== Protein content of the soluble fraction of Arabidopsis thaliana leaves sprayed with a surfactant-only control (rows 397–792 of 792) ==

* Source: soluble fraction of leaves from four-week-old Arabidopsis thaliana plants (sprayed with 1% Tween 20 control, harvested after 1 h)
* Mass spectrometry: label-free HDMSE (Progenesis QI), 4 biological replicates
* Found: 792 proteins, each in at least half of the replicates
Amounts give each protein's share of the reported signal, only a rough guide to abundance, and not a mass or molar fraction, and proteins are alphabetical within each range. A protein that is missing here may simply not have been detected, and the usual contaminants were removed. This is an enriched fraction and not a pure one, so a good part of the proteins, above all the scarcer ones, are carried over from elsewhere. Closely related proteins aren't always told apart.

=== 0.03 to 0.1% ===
symbol	name
AMY3	Alpha-amylase 3, chloroplastic
ARP1	Large ribosomal subunit protein uL3z
ASNAP2/ASNAP1	Alpha-soluble NSF attachment protein 2
ASP3	Aspartate aminotransferase 3, chloroplastic
At1g08110	Lactoylglutathione lyase
At1g09680	Putative pentatricopeptide repeat-containing protein At1g09680
AT1G15820.1	
At1g24360	3-oxoacyl-[acyl-carrier-protein] reductase, chloroplastic
At1g33612	Leucine-rich repeat (LRR) family protein
At1g41830	AT1G41830 protein
At1g54220	Dihydrolipoyllysine-residue acetyltransferase component 3 of pyruvate dehydrogenase complex, mitochondrial
At1g54780	UPF0603 protein At1g54780, chloroplastic
At1g73820	RNA polymerase II subunit A C-terminal domain phosphatase SSU72
At1g76160	Pectinesterase, putative
AT2G37620.1	
At2g47680	DExH-box ATP-dependent RNA helicase DExH8
At3g48209	Plant thionin family protein
At3g63450	RNA-binding (RRM/RBD/RNP motifs) family protein
At4g18810	NAD(P)-binding Rossmann-fold superfamily protein
At5g02240	Uncharacterized protein At5g02240
At5g04885	Uncharacterized protein At5g04885
At5g16380	Uncharacterized protein
AT5G17170.1	
At5g19140	(thale cress) hypothetical protein
At5g19510	Elongation factor 1-beta 2
At5g20950	Beta-D-glucan exohydrolase-like protein
At5g27470	Serine--tRNA ligase, cytoplasmic
At5g52970	Thylakoid lumenal 15.0 kDa protein 2, chloroplastic
At5g54820	Putative F-box/LRR-repeat protein At5g54820
At5g66530	glucose-6-phosphate 1-epimerase
ATL35	Putative RING-H2 finger protein ATL35
BFRUCT4	Acid beta-fructofuranosidase 4, vacuolar
BTR1	Protein BTR1
CLPP4	ATP-dependent Clp protease proteolytic subunit 4, chloroplastic
CLPR4	ATP-dependent Clp protease proteolytic subunit-related protein 4, chloroplastic
CRK8	Cysteine-rich receptor-like protein kinase 8
CRT1/CRT2	Calreticulin-1
CYT1/At3g55590	Mannose-1-phosphate guanylyltransferase 1
DAP	LL-diaminopimelate aminotransferase, chloroplastic
DXR	1-deoxy-D-xylulose 5-phosphate reductoisomerase, chloroplastic
FAP1	Fatty-acid-binding protein 1
FIM2	Fimbrin-2
FLA13/FLA9	Fasciclin-like arabinogalactan protein 13
FLA8/FLA10	Fasciclin-like arabinogalactan protein 8
FQR1/At4g27270	NAD(P)H dehydrogenase (quinone) FQR1
FTSH1/FTSH5	ATP-dependent zinc metalloprotease FTSH 1, chloroplastic
GATA	Glutamyl-tRNA(Gln) amidotransferase subunit A, chloroplastic/mitochondrial
GET3B	ATPase GET3B
GLYR1	Glyoxylate/succinic semialdehyde reductase 1
GRF12	14-3-3-like protein GF14 iota
HAG1	Histone acetyltransferase GCN5
HEME2	Uroporphyrinogen decarboxylase 2, chloroplastic
LHCA2	Photosystem I chlorophyll a/b-binding protein 2, chloroplastic
LHCA3	Photosystem I chlorophyll a/b-binding protein 3-1, chloroplastic
MED32	Mediator of RNA polymerase II transcription subunit 32
MED33A	Mediator of RNA polymerase II transcription subunit 33A
MLP28/MLP34	MLP-like protein 28
MSD1	Superoxide dismutase [Mn] 1, mitochondrial
NAGK	Acetylglutamate kinase, chloroplastic
NSP4/NSP1	Thiohydroximate-O-sulfate sulfur/sulfate-lyase (nitrile-forming) NSP4
OASC	Cysteine synthase, mitochondrial
PAD1/PAD2	Proteasome subunit alpha type-7-A
PAP4	Probable plastid-lipid-associated protein 4, chloroplastic
PDH-E1 ALPHA	Pyruvate dehydrogenase E1 component subunit alpha-3, chloroplastic
PLAT1	PLAT domain-containing protein 1
PRS4	Ribose-phosphate pyrophosphokinase 4
psbB	Photosystem II CP47 reaction center protein
psbC	Photosystem II CP43 reaction center protein
PUB58	Putative U-box domain-containing protein 58
PYD1	Dihydropyrimidine dehydrogenase (NADP(+)), chloroplastic
QS	Quinolinate synthase, chloroplastic
RPL13B/RPL13D/RPL13C	Large ribosomal subunit protein eL13z
RPL21	Large ribosomal subunit protein bL21c
RPL30B	Large ribosomal subunit protein eL30y
RPL32A	Large ribosomal subunit protein eL32z
RPL34A/RPL34B	Large ribosomal subunit protein eL34z
RPL35B/RPL35D/RPL35A	Large ribosomal subunit protein uL29y
RPN5B/RPN5A	26S proteasome non-ATPase regulatory subunit 12 homolog B
RPP0B/RPP0C/RPP0A	Large ribosomal subunit protein uL10y
rps11	Small ribosomal subunit protein uS11c
RPS17A/RPS17B/RPS17C/…	Small ribosomal subunit protein eS17z
RPS19C/RPS19B	Small ribosomal subunit protein eS19x
RPS3AA	Small ribosomal subunit protein eS1z
rps5	Small ribosomal subunit protein uS5c
RPS9	Small ribosomal subunit protein uS9c
SUR1	S-alkyl-thiohydroximate lyase SUR1
TRX5	Thioredoxin H5
VDAC1	Mitochondrial outer membrane protein porin 1
VHA-B3/VHA-B1	V-type proton ATPase subunit B3
VHA-E1	V-type proton ATPase subunit E1
VHA-H	V-type proton ATPase subunit H
VSP1	Vegetative storage protein 1
YAK1	Dual specificity protein kinase YAK1 homolog
ZRK7	Serine/threonine-protein kinase ZRK7

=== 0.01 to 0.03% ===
symbol	description
ADPG2	Polygalacturonase ADPG2
AIG2B	Protein AIG2 B
AIR12	Auxin-induced in root cultures protein 12
ALDH2C4	Aldehyde dehydrogenase family 2 member C4
ALEU	Thiol protease aleurain
AOC2	Allene oxide cyclase 2, chloroplastic
APP1	Aminopeptidase P1
ARD3/ARD2	Acireductone dioxygenase 3
ASP2	Aspartate aminotransferase, cytoplasmic isozyme 1
At1g04040	At1g04040/F21M11_2
At1g11900	Pentatricopeptide repeat-containing protein At1g11900
At1g17220	Translation initiation factor IF-2, chloroplastic
At1g22280	Probable protein phosphatase 2C 9
AT1G24540.1	
At1g25420	Uncharacterized protein At1g25420
At1g35780	N-lysine methyltransferase
AT1G35860.1	
At1g51890	Probable LRR receptor-like protein kinase At1g51890
At1g53200	TAF RNA polymerase I subunit A
At1g56620	Plant invertase/pectin methylesterase inhibitor superfamily protein
At1g56700	Peptidase C15, pyroglutamyl peptidase I-like protein
At1g58270	Expressed protein
At1g66430	Probable fructokinase-6, chloroplastic
At1g74260	Probable phosphoribosylformylglycinamidine synthase, chloroplastic/mitochondrial
At1g75040	Pathogenesis-related protein 5
At1g75280	Isoflavone reductase homolog P3
At2g13720	DNA topoisomerase (ATP-hydrolyzing)
At2g22230	3-hydroxyacyl-[acyl-carrier-protein] dehydratase
At2g23950	Probable LRR receptor-like serine/threonine-protein kinase At2g23950
At2g25510	Transmembrane protein
At2g27680	At2g27680/F15K20.22
At2g30720	Uncharacterized protein At2g30720
AT2G34420.1	
At2g42170	Actin family protein
At2g44310	(thale cress) hypothetical protein
At3g12800	Peroxisomal 2,4-dienoyl-CoA reductase [(3E)-enoyl-CoA-producing]
At3g16530	Lectin-like protein At3g16530
At3g17020	AT3g17020/K14A17_14
At3g24170	Glutathione reductase, cytosolic
At3g26450	Major latex protein, putative
At3g27970	RNA exonuclease 4
AT3G44100.1	
At3g45620	Transducin/WD40 repeat-like superfamily protein
AT3G47800.1	
AT3G52500.1	
At3g55060	CAP-gly domain linker
At3g63540	Thylakoid lumenal 19 kDa protein, chloroplastic
At4g00165	Putative lipid-binding protein At4g00165
At4g01210	Uncharacterized protein AT4g01210
At4g09670	Uncharacterized oxidoreductase At4g09670
At4g15545	Uncharacterized protein At4g15545
At4g17470	Alpha/beta-Hydrolases superfamily protein
At4g20707	Receptor-like kinase
At4g24830	Argininosuccinate synthase, chloroplastic
At4g25580	CAP160 protein
At5g06060/SAG13/SDR/…	Tropinone reductase homolog At5g06060
At5g07030	Peptidase A1 domain-containing protein
AT5G08570.1	
At5g10160	3-hydroxyacyl-[acyl-carrier-protein] dehydratase
At5g12110	Elongation factor 1-beta 1
At5g16400	Thioredoxin F2, chloroplastic
At5g17580	BTB/POZ domain-containing protein At5g17580
At5g22480	Zinc finger ZPR1-type domain-containing protein
AT5G44020.1	
At5g47190	Large ribosomal subunit protein bL19cy
At5g53540	AAA+ ATPase domain-containing protein
At5g66090	Cell wall integrity/stress response component
At5g67080	MAPKKK19
ATL63	RING-H2 finger protein ATL63
BCA3	Beta carbonic anhydrase 3
BIP1	Heat shock 70 kDa protein BIP1
BIP2	Heat shock 70 kDa protein BIP2
BSD2	Protein BUNDLE SHEATH DEFECTIVE 2, chloroplastic
CALS9	Callose synthase 9
CARA	Carbamoyl phosphate synthase small chain, chloroplastic
CDSP32	Thioredoxin-like protein CDSP32, chloroplastic
CHLI2	Magnesium-chelatase subunit ChlI-2, chloroplastic
CML27	Probable calcium-binding protein CML27
COR15B	Protein COLD-REGULATED 15B, chloroplastic
COR47/ERD14	Dehydrin COR47
COX6B-1	Cytochrome c oxidase subunit 6b-1
CRK23	Putative cysteine-rich receptor-like protein kinase 23
CYP18-4	Peptidyl-prolyl cis-trans isomerase CYP18-4
CYP19-1	Peptidyl-prolyl cis-trans isomerase CYP19-1
CYP90A1	3beta,22alpha-dihydroxysteroid 3-dehydrogenase
DCD	Bifunctional D-cysteine desulfhydrase/1-aminocyclopropane-1-carboxylate deaminase, mitochondrial
DJ1A	Protein DJ-1 homolog A
DOX2	Alpha-dioxygenase 2
DUT	Deoxyuridine 5'-triphosphate nucleotidohydrolase
EBP1	ERBB-3 BINDING PROTEIN 1
ERF1-2	Eukaryotic peptide chain release factor subunit 1-2
FKBP15-1/FKBP15-2	Peptidyl-prolyl cis-trans isomerase FKBP15-1
FLA1	Fasciclin-like arabinogalactan protein 1
FLA2	Fasciclin-like arabinogalactan protein 2
FUM1	Fumarate hydratase 1, mitochondrial
GAMMACA2	Gamma carbonic anhydrase 2, mitochondrial
GDI2	Guanosine nucleotide diphosphate dissociation inhibitor 2
GPX2/GPX6	Probable glutathione peroxidase 2
GRF11	14-3-3-like protein GF14 omicron
GRF2	14-3-3-like protein GF14 omega
GRF7	14-3-3-like protein GF14 nu
GSTL2	Glutathione S-transferase L2, chloroplastic
HCF173	Protein HIGH CHLOROPHYLL FLUORESCENCE PHENOTYPE 173, chloroplastic
HEL	Hevein-like preproprotein
HEME1	Uroporphyrinogen decarboxylase 1, chloroplastic
HHL1	Protein HHL1, chloroplastic
HSK	Homoserine kinase
HSP70-10	Heat shock 70 kDa protein 10, mitochondrial
HSP90-3	Heat shock protein 90-3
ICDH	Peroxisomal isocitrate dehydrogenase [NADP]
IDH1/IDH3	Isocitrate dehydrogenase [NAD] regulatory subunit 1, mitochondrial
IDH5	Isocitrate dehydrogenase [NAD] catalytic subunit 5, mitochondrial
IF3-2/IF3-4	Translation initiation factor IF3-2, chloroplastic
IRE	Probable serine/threonine protein kinase IRE
ISS1	Aromatic aminotransferase ISS1
KIN12C	Kinesin-like protein KIN-12C
KIN14O	Kinesin-like protein KIN-14O
LEC	Lectin-like protein LEC
LHCB1.3	Chlorophyll a-b binding protein 1, chloroplastic
LHCB2.2/LHCB2.1/LHCB2.4	Chlorophyll a-b binding protein 2.2, chloroplastic
MBD1	Methyl-CpG-binding domain-containing protein 1
MBP1	Myrosinase-binding protein 1
MDH3	Malate dehydrogenase 3, cytoplasmic
MLP423	MLP-like protein 423
MPH1	Protein MAINTENANCE OF PSII UNDER HIGH LIGHT 1
MS3	5-methyltetrahydropteroyltriglutamate--homocysteine methyltransferase 3, chloroplastic
ndhS	NAD(P)H-quinone oxidoreductase subunit S, chloroplastic
NIT2	Nitrilase 2
NMAT2	Nuclear intron maturase 2, mitochondrial
NRP1	Nodulin-related protein 1
OHP2	Light-harvesting complex-like protein OHP2, chloroplastic
OVA4	Tryptophan--tRNA ligase, chloroplastic/mitochondrial
PAC1	Proteasome subunit alpha type-4-A
PAG1	Proteasome subunit alpha type-3
PAP26	Bifunctional purple acid phosphatase 26
PATL3	Patellin-3
PBD2	Proteasome subunit beta type-2-B
PBF1	Proteasome subunit beta type-1
PBG1	Proteasome subunit beta type-4
PCO3	Plant cysteine oxidase 3
PIFI	Protein POST-ILLUMINATION CHLOROPHYLL FLUORESCENCE INCREASE, chloroplastic
PNSL1	Photosynthetic NDH subunit of lumenal location 1, chloroplastic
POP2	Gamma-aminobutyrate transaminase POP2, mitochondrial
PPD6	PsbP domain-containing protein 6, chloroplastic
psbE	Cytochrome b559 subunit alpha
RABE1E/RABE1C/RABE1D	Ras-related protein RABE1e
RPA1E	Replication protein A 70 kDa DNA-binding subunit E
RPL10A/RPL10C/RPL10B	Large ribosomal subunit protein uL16z
RPL12B	Large ribosomal subunit protein uL11y
RPL18	Large ribosomal subunit protein uL18c
rpl20	Large ribosomal subunit protein bL20c
RPL37AB/RPL37AC	Large ribosomal subunit protein eL43z
RPL38A	Large ribosomal subunit protein eL38z/eL38y
RPL4D	Large ribosomal subunit protein uL4y
RPL7AA/RPL7AB	Large ribosomal subunit protein eL8z
RPP2A	Large ribosomal subunit protein P2z
RPS10B	Small ribosomal subunit protein eS10y
rps18	Small ribosomal subunit protein bS18c
RPS24B	Small ribosomal subunit protein eS24y
RPS28C	Small ribosomal subunit protein eS28x
RPS6A/RPS6B	Small ribosomal subunit protein eS6z
RPS7A	Small ribosomal subunit protein eS7z
RPS7C	Small ribosomal subunit protein eS7x
RPS8B	Small ribosomal subunit protein eS8y
RPT3	Root phototropism protein 3
RRT2	Rhamnogalacturonan I rhamnosyltransferase 1
RUB1/RUB2/UBQ12/…	Ubiquitin-NEDD8-like protein RUB1
SAM2	S-adenosylmethionine synthase 2
SBP2	Selenium-binding protein 2
SBT1.7	Subtilisin-like protease SBT1.7
SDR1	(+)-neomenthol dehydrogenase
SEC13A	Protein transport protein SEC13 homolog A
SKP1A/SKP1B	SKP1-like protein 1A
SOQ1	Protein SUPPRESSOR OF QUENCHING 1, chloroplastic
SQD1	UDP-sulfoquinovose synthase, chloroplastic
STR10	Rhodanese-like domain-containing protein 10
STR4	Rhodanese-like domain-containing protein 4, chloroplastic
TIC62	Protein TIC 62, chloroplastic
TIL	Temperature-induced lipocalin-1
TSA1	TSK-associating protein 1
TUFA	Elongation factor Tu, mitochondrial
UBA2	Ubiquitin-activating enzyme E1 2
UGT74B1	UDP-glycosyltransferase 74B1
VHA-B2	V-type proton ATPase subunit B2
XRCC1	DNA-repair protein XRCC1

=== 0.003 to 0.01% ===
gene name	protein
AAE16	Probable acyl-activating enzyme 16, chloroplastic
ABCI6	ABC transporter I family member 6, chloroplastic
ACLA-1	ATP-citrate synthase alpha chain protein 1
ALKBH1B	Probable DNA N(6)-methyladenine demethylase ALKBH1B
ASN1	Asparagine synthetase [glutamine-hydrolyzing] 1
At1g03920	non-specific serine/threonine protein kinase
At1g12775	Pentatricopeptide repeat-containing protein At1g12775, mitochondrial
At1g21680	DPP6 N-terminal domain-like protein
At1g21830	(thale cress) hypothetical protein
At1g23330	Lipase-like C-terminal domain-containing protein
At1g29660	GDSL esterase/lipase At1g29660
At1g29960	Peptidase S26 domain-containing protein
At1g33600	Leucine-rich repeat (LRR) family protein
At1g54890	Uncharacterized protein At1g54890
At1g66045	Reverse transcriptase-like protein
At2g06040	Uncharacterized protein At2g06040
At2g14110	Haloacid dehalogenase-like hydrolase (HAD) superfamily protein
At2g27430	ARM repeat superfamily protein
At2g33210	Chaperonin CPN60-like 1, mitochondrial
At2g43945	Cysteine sulfinate desulfinase/cysteine desulfurase and related enzymes
At2g44210	At2g44210/F4I1.2
At2g47710	Adenine nucleotide alpha hydrolases-like superfamily protein
At3g06455	Ubiquitin family protein
At3g23310	non-specific serine/threonine protein kinase
At3g23600	Dienelactone hydrolase domain-containing protein
At3g50430	Golgin
AT3G53990.1	
At3g54400	Peptidase A1 domain-containing protein
At4g19580	DNAJ heat shock N-terminal domain-containing protein
At4g20830	Berberine bridge enzyme-like 19
At4g26910	Dihydrolipoyllysine-residue succinyltransferase component of 2-oxoglutarate dehydrogenase complex 2, mitochondrial
At5g11650	Serine aminopeptidase S33 domain-containing protein
At5g37410	Similarity to unknown protein
At5g38980	At5g38980
At5g41830	RNI-like superfamily protein
At5g42370	PhoD-like phosphatase metallophosphatase domain-containing protein
At5g52890	AT hook motif-containing protein
AT5G53010.1	
At5g54560	KIB1-4 beta-propeller domain-containing protein
ATTI6	Defensin-like protein 197
BCCP1	Biotin carboxyl carrier protein of acetyl-CoA carboxylase 1, chloroplastic
BGLU25	Probable inactive beta-glucosidase 25
BGLU41	Putative beta-glucosidase 41
BGLU43	Beta-glucosidase 43
CAF1-4	Putative CCR4-associated factor 1 homolog 4
CGS1	Cystathionine gamma-synthase 1, chloroplastic
CHL	Chloroplastic lipocalin
CLPP6	ATP-dependent Clp protease proteolytic subunit 6, chloroplastic
CLPR2	ATP-dependent Clp protease proteolytic subunit-related protein 2, chloroplastic
CRR6	Protein CHLORORESPIRATORY REDUCTION 6, chloroplastic
CYOP	Probable cytosolic oligopeptidase A
CYP84A1	Cytochrome P450 84A1
CYTC-1/CYTC-2	Cytochrome c-1
DDI1	Protein DNA-DAMAGE INDUCIBLE 1
E1 ALPHA	Pyruvate dehydrogenase E1 component subunit alpha-1, mitochondrial
ENODL14	Early nodulin-like protein 14
GDI1	Guanosine nucleotide diphosphate dissociation inhibitor 1
GLB1	Nitrogen regulatory protein P-II homolog
GLL23	Inactive GDSL esterase/lipase-like protein 23
GWD3	Phosphoglucan, water dikinase, chloroplastic
KIN14N	Kinesin-like protein KIN-14N
LPD2	Dihydrolipoyl dehydrogenase 2, mitochondrial
LTD	Protein LHCP TRANSLOCATION DEFECT
MES6/MES3	Putative methylesterase 6
MPA1	Puromycin-sensitive aminopeptidase
NQR	NADPH:quinone oxidoreductase
NTF2B	Nuclear transport factor 2B
NUDT7	Nudix hydrolase 7
PAE11	Pectin acetylesterase 11
PAF1	Proteasome subunit alpha type-1-A
PAP13	Probable plastid-lipid-associated protein 13, chloroplastic
PBB1	Proteasome subunit beta type-7-A
PBC1/PBC2	Proteasome subunit beta type-3-A
PER73	Peroxidase 73
PFP-BETA2	Pyrophosphate--fructose 6-phosphate 1-phosphotransferase subunit beta 2
PHF1	SEC12-like protein 1
PSAG	Photosystem I reaction center subunit V, chloroplastic
PSAL	Photosystem I reaction center subunit XI, chloroplastic
PSI2	Protein PSK SIMULATOR 2
PYR4	Dihydroorotase, mitochondrial
RPA1C	Replication protein A 70 kDa DNA-binding subunit C
RPL36A/RPL36B	Large ribosomal subunit protein eL36z
RPN11	26S proteasome non-ATPase regulatory subunit 14 homolog
RPP2B	Large ribosomal subunit protein P2y
RPS24A	Small ribosomal subunit protein eS24z
RPT5B/RPT5A	26S proteasome regulatory subunit 6A homolog B
SAL1	3'(2'),5'-bisphosphate nucleotidase 1
SCPL8	Serine carboxypeptidase-like 8
SKU5	Monocopper oxidase-like protein SKU5
UPP	Uracil phosphoribosyltransferase, chloroplastic
XTH24	Xyloglucan endotransglucosylase/hydrolase protein 24

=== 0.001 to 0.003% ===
gene name	protein name
APY6	Probable apyrase 6
At1g62120	Mitochondrial transcription termination factor family protein
At2g20760	Clathrin light chain 1
At3g55430	glucan endo-1,3-beta-D-glucosidase
At4g37550	Acetamidase/Formamidase family protein
BCAT5	Branched-chain-amino-acid aminotransferase 5, chloroplastic
CURT1A	Protein CURVATURE THYLAKOID 1A, chloroplastic
CURT1C	Protein CURVATURE THYLAKOID 1C, chloroplastic
GDH1	Glycine cleavage system H protein 1, mitochondrial
GDPDL3	Glycerophosphodiester phosphodiesterase GDPDL3
IDH2	Isocitrate dehydrogenase [NAD] regulatory subunit 2, mitochondrial
LAC14	Laccase-14
PDIL1-4	Protein disulfide isomerase-like 1-4
SEC1A	Berberine bridge enzyme-like 1

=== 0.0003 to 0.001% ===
gene name	protein
ABCA8	ABC transporter A family member 8
At1g71500	Uncharacterized protein At1g71500
ATR2	NADPH--cytochrome P450 reductase 2
NEK3	Serine/threonine-protein kinase Nek3
RABB1B	Ras-related protein RABB1b

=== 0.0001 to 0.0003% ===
gene name	protein name
BCAT3	Branched-chain-amino-acid aminotransferase 3, chloroplastic

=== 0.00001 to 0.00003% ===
symbol	protein name
ACP4	Acyl carrier protein 4, chloroplastic
At1g46840	Putative F-box protein At1g46840
At2g10940	At2g10940/F15K19.1
TUBB6	Tubulin beta-6 chain

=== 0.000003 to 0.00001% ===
gene	protein
At2g45990	Ribosomal RNA small subunit methyltransferase G
UGT79B5	UDP-glycosyltransferase 79B5